## TMN biocide exposure versus mock treatment in Escherichia coli Ec775 biofilms

Biofilms of Escherichia coli isolate Ec775 were exposed for 24 h at 20 °C either to TMN at its minimal inhibitory concentration or to a mock treatment. TMN, N-(3-aminopropyl)-N-dodecylpropane-1,3-diamine, is a cationic disinfectant that targets membranes. Colanic acid is an exopolysaccharide that E. coli produces under envelope stress.

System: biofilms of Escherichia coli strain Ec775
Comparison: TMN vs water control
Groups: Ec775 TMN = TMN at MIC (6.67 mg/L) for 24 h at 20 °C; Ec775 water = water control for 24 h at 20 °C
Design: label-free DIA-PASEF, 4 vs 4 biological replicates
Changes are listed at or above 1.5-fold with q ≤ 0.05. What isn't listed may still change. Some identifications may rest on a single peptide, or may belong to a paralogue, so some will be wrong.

Of 2549 proteins compared, 42 were higher and 10 lower in “Ec775 TMN” than in “Ec775 water”.

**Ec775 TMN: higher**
ycfJ (Uncharacterized protein YcfJ) [5.2×, 4/4 agree, q=0.0009]
wcaA (Putative colanic acid biosynthesis glycosyl transferase WcaA) [3.8×, 4/4 agree, q=0.03]
ypfG (Uncharacterized protein YpfG) [3×, 4/4 agree, q=0.009]
ftnB (Bacterial non-heme ferritin-like protein) [2.7×, 4/4 agree, q=0.01]
citT (Citrate/succinate antiporter) [2.6×, 4/4 agree, q=0.02]
manC (Mannose-1-phosphate guanylyltransferase) [2.4×, 4/4 agree, q=0.04]
ygaC (Uncharacterized protein YgaC) [2.4×, 4/4 agree, q=0.004]
ssuD (Alkanesulfonate monooxygenase) [2.4×, 4/4 agree, q=0.02]
ybhA (Pyridoxal phosphate phosphatase YbhA) [2.3×, 4/4 agree, q=0.02]
tauA (Taurine-binding periplasmic protein) [2.3×, 4/4 agree, q=0.009]
tatE (Sec-independent protein translocase protein TatE) [2.3×, 4/4 agree, q=0.009]
yigA (Uncharacterized protein YigA) [2.3×, 4/4 agree, q=0.03]
scpA (Methylmalonyl-CoA mutase) [2.3×, 4/4 agree, q=0.004]
dgcZ (Diguanylate cyclase DgcZ) [2.2×, 4/4 agree, q=0.02]
lysC (Lysine-sensitive aspartokinase 3) [2.1×, 4/4 agree, q=0.02]
narJ (Nitrate reductase molybdenum cofactor assembly chaperone NarJ) [2.1×, 4/4 agree, q=0.02]
rlhA (23S rRNA 5-hydroxycytidine C2501 synthase) [2.1×, 4/4 agree, q=0.02]
hcr (NADH oxidoreductase HCR) [2.1×, 4/4 agree, q=0.009]
asnA (Aspartate--ammonia ligase) [2.1×, 4/4 agree, q=0.009]
yjiM (Putative dehydratase subunit YjiM) [2.1×, 4/4 agree, q=0.007]
ugd (UDP-glucose 6-dehydrogenase) [2.1×, 4/4 agree, q=0.004]
cheA (Chemotaxis protein CheA) [2×, 4/4 agree, q=0.008]
feoB (Fe(2+) transporter FeoB) [2×, 4/4 agree, q=0.02]
glpC (Anaerobic glycerol-3-phosphate dehydrogenase subunit C) [2×, 4/4 agree, q=0.009]
argA (Amino-acid acetyltransferase) [1.9×, 4/4 agree, q=0.03]
ibpB (Small heat shock protein IbpB) [1.8×, 4/4 agree, q=0.02]
tauD (Alpha-ketoglutarate-dependent taurine dioxygenase) [1.8×, 4/4 agree, q=0.05]
hmp (Flavohemoprotein) [1.7×, 4/4 agree, q=0.01]
pal (Peptidoglycan-associated lipoprotein) [1.7×, 4/4 agree, q=0.02]
argC (N-acetyl-gamma-glutamyl-phosphate reductase) [1.7×, 4/4 agree, q=0.02]
ftsK (DNA translocase FtsK) [1.7×, 4/4 agree, q=0.01]
ybhF (Probable multidrug ABC transporter ATP-binding protein YbhF) [1.7×, 4/4 agree, q=0.03]
yfeY (Uncharacterized protein YfeY) [1.6×, 4/4 agree, q=0.02]
hexR (HTH-type transcriptional regulator HexR) [1.6×, 4/4 agree, q=0.03]
ycgR (Flagellar brake protein YcgR) [1.6×, 4/4 agree, q=0.03]
ydcI (Uncharacterized HTH-type transcriptional regulator YdcI) [1.6×, 4/4 agree, q=0.04]
pstB (Phosphate import ATP-binding protein PstB) [1.6×, 4/4 agree, q=0.02]
tar (Methyl-accepting chemotaxis protein II) [1.6×, 4/4 agree, q=0.02]
tsr (Methyl-accepting chemotaxis protein I) [1.5×, 4/4 agree, q=0.04]
yjjU (Uncharacterized protein YjjU) [1.5×, 4/4 agree, q=0.04]
ygiM (Uncharacterized protein YgiM) [1.5×, 4/4 agree, q=0.02]
cysD (Sulfate adenylyltransferase subunit 2) [1.5×, 4/4 agree, q=0.02]

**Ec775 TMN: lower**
nrdF (Ribonucleoside-diphosphate reductase 2 subunit beta) [2.7×, 4/4 agree, q=0.001]
ydcH (Uncharacterized protein YdcH) [2.1×, 4/4 agree, q=0.009]
rmf (Ribosome modulation factor) [1.7×, 4/4 agree, q=0.009]
fadM (Long-chain acyl-CoA thioesterase FadM) [1.7×, 4/4 agree, q=0.04]
yhdZ (Uncharacterized amino-acid ABC transporter ATP-binding protein YhdZ) [1.7×, 4/4 agree, q=0.02]
astC (Succinylornithine transaminase) [1.6×, 4/4 agree, q=0.009]
ais (Lipopolysaccharide core heptose(II)-phosphate phosphatase) [1.6×, 4/4 agree, q=0.01]
astB (N-succinylarginine dihydrolase) [1.5×, 4/4 agree, q=0.009]
ychN (Protein YchN) [1.5×, 4/4 agree, q=0.02]
fucO (Lactaldehyde reductase) [1.5×, 4/4 agree, q=0.02]

Several colanic acid pathway enzymes rise with TMN, including the glycosyltransferase WcaA, ManC and UDP-glucose dehydrogenase Ugd. Taurine and alkanesulfonate utilization proteins TauA, TauD and SsuD also rise, as in a sulfur-scavenging response. Ribosome modulation factor Rmf and the Ais phosphatase, which modifies lipopolysaccharide core heptose, decrease.